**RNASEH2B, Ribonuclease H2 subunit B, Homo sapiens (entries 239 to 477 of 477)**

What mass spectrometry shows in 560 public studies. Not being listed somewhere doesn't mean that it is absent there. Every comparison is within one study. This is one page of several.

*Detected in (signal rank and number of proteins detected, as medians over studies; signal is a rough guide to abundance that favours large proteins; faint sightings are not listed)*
Ewing sarcoma cells  no. 3700 of 7300 (1 study)
MEL202 R625G-DEG cells  no. 3800 of 7900 (1 study)
cultured breast cell line  no. 3600 of 6900 (1 study)
MAST109 cells  no. 4000 of 8700 (1 study)
A549-ACE2 cells (Homo sapiens with Severe acute respiratory syndrome-related coronavirus)  no. 3300 of 5700 (1 study)
foreskin fibroblasts  no. 3700 of 7200 (1 study)
EBC-1 cells  no. 3700 of 7100 (1 study)
MelJuSo cells  no. 3600 of 6700 (1 study)
glioblastoma cells  no. 3700 of 7200 (1 study)
SaOS-2 cells  no. 3700 of 7000 (1 study)
MCF-7 cells  no. 3700 of 7000 (14 studies, middle half 3400 to 4100)
HEK293 Flp-In cells  no. 4100 of 8400 (1 study)
U-87 MG cells  no. 3800 of 7400 (1 study)
PC-3 cells  no. 3900 of 7500 (4 studies, 3500 to 4900)
memory T cells  no. 3300 of 5500 (1 study)
acute myeloid leukemia cells  no. 2900 of 4300 (1 study)
H441 cells  no. 3900 of 7700 (2 studies, 3600 to 4200)
microglia  no. 3800 of 7200 (1 study)
blood platelets  no. 2900 of 4100 (1 study)
TT cells  no. 4100 of 8100 (1 study)
blood neutrophils  no. 3000 of 4500 (3 studies, 1700 to 3400)
vertebra  no. 3400 of 5700 (1 study)
A549 cells (Homo sapiens with Influenza B virus)  no. 3300 of 5300 (1 study)
SKOV3-IP1 cells  no. 3600 of 6300 (1 study)
melanoma  no. 3900 of 7400 (2 studies, 2800 to 5000)
HCT116 cells  no. 3900 of 7200 (13 studies, middle half 3400 to 4600)
Caco-2 cells (Homo sapiens with Severe acute respiratory syndrome coronavirus 2)  no. 3200 of 4900 (3 studies, 2000 to 3300)
BT-549 cells  no. 3900 of 7200 (2 studies, 3000 to 4800)
SK-N-BE(2) cells (Homo sapiens with Human alphaherpesvirus 3)  no. 3400 of 5600 (1 study)
KMS-34 cells  no. 3200 of 4700 (1 study)
lung  no. 4600 of 9800 (2 studies, 4200 to 4900)
WM239A cells  no. 3900 of 7200 (1 study)
Capan-2 cells  no. 3200 of 4900 (1 study)
KYSE-270 cells  no. 4200 of 8300 (1 study)
HepG2 cells  no. 4200 of 8000 (8 studies, middle half 4000 to 4700)
AsPC-1 cells  no. 3800 of 6700 (1 study)
NCI-H1975 cells  no. 4200 of 7900 (1 study)
neurons  no. 3600 of 5800 (1 study)
HT-1080 cells  no. 4300 of 8500 (2 studies, 3600 to 5100)
renal proximal tubular epithelial cells (Homo sapiens with BK polyomavirus)  no. 3800 of 6400 (1 study)
A-498 cells  no. 4000 of 7400 (1 study)
BT40 cells  no. 3200 of 4600 (1 study)
pelvis  no. 3500 of 5400 (1 study)
renal proximal tubular epithelial cells  no. 3800 of 6400 (1 study)
synovial fibroblasts  no. 3700 of 6000 (1 study)
HT-29 cells  no. 4400 of 8300 (4 studies, 3000 to 4800)
Calu-3 cells  no. 4100 of 7400 (1 study)
MIA PaCa-2 cells  no. 3800 of 6100 (5 studies, 3000 to 4800)
ES-2 cells  no. 3400 of 4800 (1 study)
umbilical vein endothelial cells  no. 3900 of 6500 (1 study)
VCaP cells  no. 3800 of 6300 (2 studies, 3700 to 4000)
iPSC-derived microglia  no. 3900 of 6500 (1 study)
kidney tubular epithelial cells  no. 4700 of 9200 (1 study)
iPSC-derived neuronal cells  no. 4300 of 7600 (1 study)
NB1 cells  no. 4500 of 8300 (2 studies, 4300 to 4700)
pericytes (Homo sapiens with Human immunodeficiency virus 1 with Severe acute respiratory syndrome coronavirus 2)  no. 4000 of 6500 (1 study)
Huh7 cells (Homo sapiens with SARS coronavirus)  no. 4000 of 6500 (1 study)
HPAC cells  no. 3900 of 6100 (1 study)
MFM223 and MDA-MB-231 cells  no. 4100 of 6900 (1 study)
pericytes (Homo sapiens with Severe acute respiratory syndrome coronavirus 2)  no. 4000 of 6500 (1 study)
SK-MEL-28 cells  no. 5200 of 11000 (1 study)
HEL cells  no. 3700 of 5500 (1 study)
cardiac organoids  no. 4100 of 6600 (1 study)
pericytes  no. 4100 of 6500 (1 study)
A549 cells (Homo sapiens with Influenza A virus)  no. 4700 of 8600 (3 studies, 3500 to 5000)
Mast97 cells  no. 4800 of 8700 (1 study)
mesangial cells  no. 4300 of 6800 (1 study)
Calu-3 cells (Homo sapiens with Severe acute respiratory syndrome coronavirus 2)  no. 4400 of 7400 (2 studies, 4100 to 4800)
midbrain organoids  no. 4100 of 6300 (1 study)
iPSC-derived myoblasts  no. 3900 of 5700 (1 study)
fibroblasts (Homo sapiens with Human betaherpesvirus 5)  no. 4300 of 6900 (1 study)
22Rv1 cells  no. 4100 of 6000 (5 studies, 2700 to 4700)
breast tumor  no. 4400 of 6700 (1 study)
KM12C cells  no. 4400 of 6800 (1 study)
cultured cancer cells  no. 5000 of 8300 (1 study)
MCF10A cells  no. 4600 of 7300 (4 studies, 1500 to 5900)
D283 Med cells  no. 5300 of 9600 (1 study)
dermal microvascular endothelial cells  no. 4400 of 6700 (2 studies, 4300 to 4600)
medulloblastoma  no. 4800 of 7700 (2 studies, 4000 to 5600)
HFFF-TERT fibroblasts (Homo sapiens with Human betaherpesvirus 5)  no. 4800 of 7800 (1 study)
HFFF2 cells (Homo sapiens with Human betaherpesvirus 5)  no. 4500 of 6800 (1 study)
colon organoids  no. 4800 of 7500 (1 study)
NCI-H2030 cells  no. 4400 of 6200 (1 study)
fibroblasts  no. 4600 of 7000 (2 studies, 4500 to 4800)
HUVEC  no. 4900 of 7900 (2 studies, 4300 to 5600)
fibroblasts (Homo sapiens with Murine respirovirus)  no. 4800 of 7300 (1 study)
liver metastasis  no. 4700 of 7000 (1 study)
HFFF2 cells  no. 4600 of 6700 (1 study)
ovarian tumor  no. 5200 of 8100 (2 studies, 4600 to 5700)
gastric cancer cell lines  no. 5000 of 7500 (1 study)
MD55A3 cells  no. 5100 of 7700 (1 study)
mammary xenograft tumor (Homo sapiens with Mus musculus)  no. 5400 of 8300 (1 study)
lentoid bodies  no. 5500 of 8700 (1 study)
KCNR cells  no. 5700 of 8700 (1 study)
iPSC-derived neural cells  no. 5600 of 8300 (1 study)
HMC3 cells  no. 5600 of 8200 (1 study)
head and neck squamous cell carcinoma tumor  no. 5900 of 9200 (1 study)
medulloblastoma tumor  no. 5700 of 8300 (1 study)
endothelial colony forming cells  no. 5700 of 8300 (1 study)
brain endothelial cells  no. 5900 of 8500 (1 study)

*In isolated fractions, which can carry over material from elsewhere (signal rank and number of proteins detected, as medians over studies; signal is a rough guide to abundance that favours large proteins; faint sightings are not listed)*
HEK293F cells, sucrose cushion pellet  no. 260 of 2000 (1 study)
Jurkat cells, extracellular vesicles  no. 710 of 3600 (1 study)
BLaER1 cells, chromatin  no. 1000 of 4800 (1 study)

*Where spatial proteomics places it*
nucleus  NCI-H1568 cells, NCI-H1975 cells, NCI-H2009 cells, NCI-H727 cells
cytosol  SGBS preadipocytes

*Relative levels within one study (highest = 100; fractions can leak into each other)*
haematopoietic and lymphoid cancer cell lines 100, large intestine cancer cell lines 57, skin cancer cell lines 51, stomach cancer cell lines 49, down to endometrium cancer cell lines 28
HCC1569 cells 100, MCF7 cells 78, HCC1187 cells 69, LCC2 cells 62, down to SK-BR-3 cells 51
HCC38 cells 100, SUM149PT cells 95, HCC1143 cells 83, MCF7 cells 80, down to BT-20 cells 38
MDA-MB-231 cells 100, HCC1599 cells 92, MDA-MB-453 cells 84, MDA-MB-468 cells 75, down to SUM185PE cells 51
RKO cells 100, HT-29 cells 63, induced pluripotent stem cells 54
embryonic stem cells 100, embryoid bodies 81, foreskin fibroblasts 54
OCI-AML2 cells 100, ML-2 cells 95, MM1 cells 92, THP-1 cells 90, down to SD-1 cells 28
Jurkat cells 100, HEK293T cells 26, SK-N-AS cells 17, CAL-33 cells 12
HEK293T cells 100, RPE1 cells 64, HCT116 cells 51, U2OS cells 49
HLE cells 100, SNU-387 cells 79, HuH-6 cells 74, HLF cells 67, down to Hep3B cells 20
Jurkat cells 100, K562 cells 29, SK-MEL-147 cells 29, SK-MEL-2 cells 25, down to NCI-H1975 cells 13
SW1990 cells 100, PANC-1 cells 100, AsPC-1 cells 68, HPAC cells 60, down to Panc 10.05 cells 25
Jurkat cells 100, K562 cells 29, RKO cells 29, HEK293 cells 23, down to HepG2 cells 4
HLE cells 100, SNU-387 cells 78, PH5CH-LTm cells 78, Huh-6 cells 74, down to Hep3B cells 20
NOMO-1 cells 100, MOLM-16 cells 46, K562 cells 17

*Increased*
human ASC/TERT1 adipose-derived mesenchymal stem cells carrying an empty vector; osteogenic induction for 14 days vs growth medium (day 0), mock control cells: 1.7x (n=3)
crude chromatin fraction of human HEK293 cells; heat shock vs control: 4.7x (n=3)
crude chromatin fraction of human HEK293 cells; heat shock followed by recovery vs control: 2.9x (n=3)
human induced pluripotent stem cells 201B7 vs human dermal fibroblasts HDF1388 in culture; iPSC 201B7 vs parental dermal fibroblasts: 4.3x (n=3)
human induced pluripotent stem cells differentiated into keratinocytes in culture; passage 0 vs day 17 of differentiation: 1.5x (n=5)
human KOLF2.1J iPSCs differentiated into neurons in culture; day 3 of neuronal differentiation vs undifferentiated iPSCs: 1.6x (n=5)
human iPSC-derived (KOLF2.1J) neurons differentiated for 21 days; HSV-1 (MOI 1, 5 days) vs mock infection: 2.2x (n=3)
human K029A melanoma cells; chronic BRAF-inhibitor resistant vs parental, both DMSO-treated: 1.7x (n=3)
liver tissue from patients with hepatocellular carcinoma; hepatocellular carcinoma tumor vs adjacent non-tumor tissue: 3.3x (n=124)
liver tissue of adults; autoimmune hepatitis vs metabolic dysfunction-associated steatotic liver disease: 1.7x (n=15)
early-stage non-small cell lung cancer tumours; large cell neuroendocrine carcinoma vs adenocarcinoma: 1.4x (n=10)
human PaTu-8902 pancreatic cancer cells; 5 uM brequinar (7 days) vs DMSO: 1.5x (n=3)
laser-microdissected cells from formalin-fixed prostate tissue of a patient with signet ring cell carcinoma; signet ring carcinoma cells vs non-cancerous epithelial cells: 2.3x (n=3)

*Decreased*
human 1BR3-hTERT immortalized fibroblasts; 6 Gy irradiation (48 h) vs untreated, in PBRM1 knockout cells: 2x (n=2)
human A375 melanoma cells; CR-1-31-B (10 nM, 36 h) vs DMSO: 1.7x (n=4)
human A549 lung adenocarcinoma cells; bleomycin (60 ug/mL, 72 h) vs DMSO control: 2.7x (n=5)
human A549 lung adenocarcinoma cells; dexamethasone (1 µM, 48 h) vs untreated: 1.5x (n=4)
human CD4+ T cells infected in vitro with wild-type HIV-1; tazemetostat vs DMSO, wild-type HIV-1 infection: 1.6x (n=6)
differentiated epithelial cells of human colon organoids grown in vitro vs stem cells of human colon organoids grown in vitro; differentiated cells vs stem cells: 1.9x (n=3)
10-week cortical organoids differentiated from human induced pluripotent stem cells vs human induced pluripotent stem cells (UCLiOO017-A-1 line); cortical organoids (IDMA medium) vs undifferentiated iPSCs: 7.5x (n=3)
10-week cortical organoids differentiated from human induced pluripotent stem cells vs human induced pluripotent stem cells (UCLiOO017-A-1 line); cortical organoids (BrainPhys medium) vs undifferentiated iPSCs: 16x (n=3)
cultured human cells; STM METTL3 inhibitor vs DMSO: 1.7x (n=4)
human Daoy medulloblastoma cells; LIN28B siRNA vs non-targeting control siRNA: 1.6x (n=3)
patient-derived GNS166 glioma stem cells cultured as adherent neural stem cell cultures; 5 µM FRB56 vs untreated: 1.7x (n=4)
human GSC456 glioblastoma stem cells; YRDC knockdown vs control knockdown, both in high threonine medium: 1.4x (n=4)
human HEK293 cells grown on galactose medium; HA-tagged Orf9b expression vs mock, in TOM70 knockdown cells: 1.6x (n=4)
human HEK293T cells; chronic heat stress 39 °C for 4 days vs 37 °C, wild type: 1.5x (n=3)
human HEK293T cells; cPDS vs untreated: 1.5x (n=5)
CD34-positive hematopoietic stem cells from mobilized peripheral blood of healthy donors, expanded in vitro; 14 days on 2D polystyrene vs day 0: 2x (n=4)
CD34-positive hematopoietic stem cells from mobilized peripheral blood of healthy donors, expanded in vitro; 14 days on 3D PDMS scaffolds vs day 0: 2.2x (n=4)
human HL-60 cells; ATRA (10 µM, 72 h) vs no ATRA, wild type: 2.7x (n=2)
human HT-1080 fibrosarcoma cells; elesclomol with CuCl2 vs vehicle (DMSO): 1.3x (n=3)
human hTERT RPE-1 retinal pigment epithelial cells; ionizing radiation-induced senescence vs proliferating cells: 7x (n=4)
NP-40-soluble fraction of human IMR90 lung fibroblasts; replicative senescent vs proliferative: 1.9x (n=4)
NP-40-soluble fraction of human IMR90 lung fibroblasts; replicative senescent vs proliferative, both ATP-supplemented: 2.1x (n=4)
total lysate of human IMR90 lung fibroblasts; replicative senescent vs proliferative: 1.7x (n=4)
proliferative early-passage human IMR90 lung fibroblasts; Inflachromene (5 days) vs untreated: 2.9x (n=3)
proliferative early-passage human IMR90 lung fibroblasts; serum starvation (0.01% FBS, 1 day) vs complete medium: 2x (n=3)
induced hepatocytes differentiated from human iPSCs in culture vs human induced pluripotent stem cells; induced hepatocytes vs iPSCs, both control: quantified only in iPSC control (n=5)
human hiPSC-derived Ngn2-induced neurons vs human hiPSCs; Ngn2-induced neurons (18 days) vs hiPSCs: 4x (n=2)
day-12 induced neurons derived from human H9 embryonic stem cells; ATG12 knockout vs wild type: 1.4x (n=3)
human iPSC-derived NGN2-induced glial-free excitatory neurons (igNeurons) differentiated from iPSCs; 9 days of differentiation vs undifferentiated iPSCs: 14x (n=3)
human iPSC-derived NGN2-induced glial-free excitatory neurons (igNeurons) differentiated from iPSCs; day 40 neurons vs undifferentiated iPSCs: quantified only in iPSC day 0 (n=3)
human H9 embryonic stem cell-derived induced neurons at day 20 of differentiation; ATG12 knockout vs wild type: 1.3x (n=4)
human iPSC-derived cells carrying doxycycline-inducible NGN2, cultured feeder-free; day 7 of neuronal induction vs undifferentiated iPSCs: 2.9x (n=3)
human iPSC-derived cells carrying doxycycline-inducible NGN2, cultured feeder-free; day 14 of neuronal induction vs undifferentiated iPSCs: 3.2x (n=3)
laser-microdissected inner epidermis (excluding stratum corneum) of human skin biopsies; lesional psoriasis skin vs healthy control skin: 1.7x (n=8)
human iPSC-derived cardiomyocytes; day 60 vs day 5 of maturation, wild type: 5.5x (n=3)
human iPSC-derived cardiomyocytes; day 60 vs day 5 of maturation, cTnC D65A mutant: 4.8x (n=3)
human induced pluripotent stem cells differentiated into keratinocytes in culture; day 17 of differentiation vs day 0: 2.1x (n=5)
human KOLF2.1J iPSCs differentiated into neurons in culture; day 10 of neuronal differentiation vs undifferentiated iPSCs: 2.4x (n=5)
human KOLF2.1J iPSCs differentiated into neurons in culture; day 14 of neuronal differentiation vs undifferentiated iPSCs: 2.1x (n=5)
human KOLF2.1J iPSCs differentiated into neurons in culture; day 21 of neuronal differentiation vs undifferentiated iPSCs: 3.3x (n=5)
human KOLF2.1J iPSCs differentiated into neurons in culture; day 28 of neuronal differentiation vs undifferentiated iPSCs: 3.3x (n=5)
human NGN3-inducible iPSC-derived neurons (NGN3m line) differentiated in culture; day 5 vs day 0 of doxycycline-induced NGN3 differentiation: quantified only in Day 0 (n=3)
human NGN3-inducible iPSC-derived neurons (NGN3m line) differentiated in culture; day 5 vs day 3 of doxycycline-induced NGN3 differentiation: quantified only in Day 3 (n=3)
human iPSC-derived (KOLF2.1J) neurons differentiated for 21 days; H1N1 (MOI 5, 48 h) vs mock infection: 2.6x (n=3)
human Ff-I01 iPSCs differentiated into hepatocyte-like cells in 2D culture; day 7 of differentiation vs day 0 iPSCs: 2.1x (n=3)
human Ff-I01 iPSCs differentiated into hepatocyte-like cells in 2D culture; day 9 of differentiation vs day 0 iPSCs: 1.9x (n=3)
human Ff-I01 iPSCs differentiated into hepatocyte-like cells in 2D culture; day 11 of differentiation vs day 0 iPSCs: 1.9x (n=3)
human Ff-I01 iPSCs differentiated into hepatocyte-like cells in 2D culture; day 13 of differentiation vs day 0 iPSCs: 3.3x (n=3); this study has 2 more such comparisons
human jejunal enteroids derived from adult stem cells; apical-out suspension culture vs Matrigel culture, both in differentiation medium for 6 days: quantified only in Matrigel enteroids (n=4)
human JeKo-1 mantle cell lymphoma cells with CRISPR activation; CTL019 CAR-T cells (3 days) vs no CAR-T cells, non-targeting control: 1.5x (n=3)
human LNCaP cells grown in charcoal-stripped serum medium; 10 nM R1881 vs ethanol vehicle: 2.6x (n=3)
human LUHMES cells differentiated towards neurons in culture; day 15 of differentiation vs day 0, wild type: 1.8x (n=3)
monocyte-derived myeloid cells from healthy human blood donors vs monocytes from healthy human blood donors; M1 macrophages vs monocytes: quantified only in Monocytes (n=3)
monocyte-derived myeloid cells from healthy human blood donors vs monocytes from healthy human blood donors; M2 macrophages vs monocytes: 4x (n=3)
human MCF7 breast cancer cells; long-term estrogen-deprived (LTED) cells in their own estrogen-free medium vs parental cells in normal medium: 1.6x (n=3)
human MDA-MB-231 breast cancer cells; palbociclib (7 days) vs DMSO, in serum-containing medium: 2.9x (n=2)
human MDA-MB-231 breast cancer cells; palbociclib (7 days) vs DMSO, serum-free medium for the last 24 h: 2.6x (n=3)
human MHH-ES-1 Ewing sarcoma cells with doxycycline-inducible EWSR1-FLI1 shRNA; doxycycline-induced EWSR1-FLI1 knockdown vs untreated: 2.4x (n=3)
human MO3.13 oligodendroglial cell line; PMA vs untreated: 1.8x (n=3)
human OMM2.5 uveal melanoma cells expressing Cas9 with a doxycycline-inducible CDS2 sgRNA; doxycycline-induced CDS2 knockout vs DMSO vehicle: 1.3x (n=3)
pancreatic cells differentiated in vitro from human embryonic stem cell line HUES8; day 59 duct-like organoids vs day 13 pancreatic progenitors: 2.1x (n=3)
human PC3 prostate cancer cells vs human RWPE-1 benign prostate epithelial cells; PC3 prostate cancer cells vs benign RWPE-1 cells, both in MEM: 2x (n=3)
human RD-ES Ewing sarcoma cells with doxycycline-inducible EWSR1-FLI1 shRNA; doxycycline-induced EWSR1-FLI1 knockdown vs untreated: 1.8x (n=3)
human ReNcell neural stem cells differentiated into neurons; day 3 vs day 0 of neuronal induction, 2D culture: 1.9x (n=2)
human ReNcell neural stem cells differentiated into neurons; day 8 vs day 0 of neuronal induction, 2D culture: 2.9x (n=2)
human ReNcell neural stem cells differentiated into neurons; day 18 vs day 0 of neuronal induction, 2D culture: 2.5x (n=2)
human ReNcell neural stem cells differentiated into neurons; day 3 vs day 0 of neuronal induction, 3D culture: 1.7x (n=2); this study has 2 more such comparisons
human RPE1 cells arrested in G1 with palbociclib; palbociclib 6 days vs 2 days: 1.7x (n=3)
human RPE1 cells arrested in G1 with palbociclib; palbociclib alone (enlarged) vs palbociclib plus Torin1 for 6 days: 1.8x (n=3)
human SH-SY5Y neuroblastoma cells; heterozygous USP7 knockout vs wild type, undifferentiated: 1.5x (n=3)
human SH-SY5Y neuroblastoma cells; FT671 vs DMSO, undifferentiated: 1.6x (n=3)
human SH-SY5Y neuroblastoma cells; differentiation for 10 days vs undifferentiated, wild type: 2.7x (n=3)
in vitro stimulated primary human T cells; chronic vs acute stimulation at day 6: 1.8x (n=3)
in vitro stimulated primary human T cells; chronic vs acute stimulation at day 8: 1.8x (n=3)
culture supernatant of human THP-1 cells; TNF plus cycloheximide (24 h) vs before treatment: 1.6x (n=4)
PMA-differentiated human THP-1 macrophages vs human THP-1 cells; PMA-differentiated M0 macrophages vs undifferentiated THP-1 monocytes: 2.6x (n=3)
human U2OS osteosarcoma cells; Nutlin-3a (24 h) vs DMSO, in RFX7 knock-out cells: 1.5x (n=10)
human WaGa Merkel cell carcinoma cells; TA shRNA knockdown vs no knockdown, both with doxycycline for 9 days: 1.5x (n=3)
human WaGa Merkel cell carcinoma cells; TA shRNA knockdown vs wild type (10 days): 1.6x (n=3)

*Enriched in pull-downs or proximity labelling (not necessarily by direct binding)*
RIME pull-downs from human 42D enzalutamide-resistant prostate cancer cells; ARNTL pull-down vs IgG, enzalutamide-resistant 42D cells: quantified only in ARNTL 42D (n=4)
BioID streptavidin pull-downs of BirA*-ARGLU1 from human Flp-In T-REx 293 cells vs streptavidin pull-downs of BirA* control from human Flp-In T-REx 293 cells; BirA*-ARGLU1 pull-down vs BirA* alone, both vehicle-treated: quantified only in ARGLU1 vehicle (n=2)
nascent DNA iPOND pull-downs from human HCT116 cells; EdU-biotin nascent DNA pull-down vs no biotin-azide control: quantified only in untreated (n=3)
streptavidin pull-downs of biotinylated proteins from human HEK293 Flp-In T-REx cells; BioID2-RPA1 pull-down vs parental cells without bait, untreated: quantified only in RPA1 untreated (n=3)
streptavidin pull-downs from human HEK293 cells; EHMT2-BirA*Flag pull-down vs BirA*Flag alone: 5.7x (n=3)
pull-downs with recombinant AMP-Rlig1 from lysates of human HEK293 Rlig1-knockout cells vs pull-downs with beads alone from lysates of human HEK293 Rlig1-knockout cells; AMP-Rlig1 pull-down vs bead control, unstressed cells: 6.6x (n=3)
pull-downs with recombinant AMP-Rlig1 from lysates of human HEK293 Rlig1-knockout cells vs pull-downs with beads alone from lysates of human HEK293 Rlig1-knockout cells; AMP-Rlig1 pull-down vs bead control, menadione-treated cells: quantified only in AMP-Rlig1 (n=3)
streptavidin-bead pull-downs from human HEK293T cell lysate; nucleosome pull-down vs empty beads: quantified only in nucleosome (n=3)
streptavidin pull-downs of biotinylated proteins from human HEK293T cells expressing miniTurbo fusions; MAFG miniTurbo pull-down (DMSO) vs NLS-miniTurbo control: quantified only in MAFG DMSO (n=2)
streptavidin pull-downs of biotinylated proteins from live human HEK293T cells expressing APEX2 constructs; APEX2-lamin A fusion vs free APEX2: 2.7x (n=4)
nucleic acid affinity pull-downs from lysates of human THP-1 cells; RNA:ISD hybrid vs single-stranded ISD DNA: quantified only in RNA:DNA hybrid (n=3)
streptavidin pull-downs from human U2OS Flp-In T-REx cells expressing TurboID fusions, induced with tetracycline for 24 h; TurboID-Δ40p53α pull-down vs TurboID alone: quantified only in Δ40p53α (n=3)

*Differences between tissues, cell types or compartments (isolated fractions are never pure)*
Homo sapiens CD4+ T cells; nucleus vs cytosol, resting cells: 3.3x lower (n=3)
Homo sapiens CD4+ T cells; membrane/organelle fraction vs cytosol, resting cells: 1.6x lower (n=3)
Homo sapiens cultured cells; nucleus vs cytoplasm in mock-infected cells: 4x lower (n=4)
Homo sapiens; foreskin fibroblasts vs H9 embryonic stem cells: 1.8x lower (n=3)
Homo sapiens; foreskin fibroblasts vs HS980 embryonic stem cells: 1.4x lower (n=3)
Homo sapiens; HCT116 vs HCT15 cells, both with BSA vehicle: 2.2x lower (n=6)
human HEK293T cells expressing cleavable epitope-tagged SEC61b; microsomes vs cell lysate: 1.4x lower (n=3)
Homo sapiens; hiPS cells vs HEK293 cells, both carrying inducible KRAB-dCas9: 2.1x lower (n=3)
Homo sapiens; hSYN1::dTomato+ neurons vs SOX2::EGFP+ progenitors at day 40: 2.3x lower (n=3)
Homo sapiens; hSYN1::dTomato+ neurons vs SOX2::EGFP+ progenitors at day 60: 1.9x lower (n=3)
Homo sapiens; hSYN1::dTomato+ neurons vs SOX2::EGFP+ progenitors at day 90: 1.8x lower (n=3)
Homo sapiens; hSYN1::dTomato+ neurons vs SOX2::EGFP+ progenitors at day 120: 2.4x lower (n=3)
Homo sapiens; RKO cells vs iPSCs: 1.8x higher (n=3)

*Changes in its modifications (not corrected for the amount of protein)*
K278 acetylation (Q5TBB1): human JJN3 multiple myeloma cells; KANSL2 knockout vs wild type: 1.6x lower (n=4)
S296 phosphorylation (Q5TBB1): human BL-2 Burkitt lymphoma cells; 30 min anti-IgM stimulation vs unstimulated, both with DMSO solvent: 1.7x lower (n=2)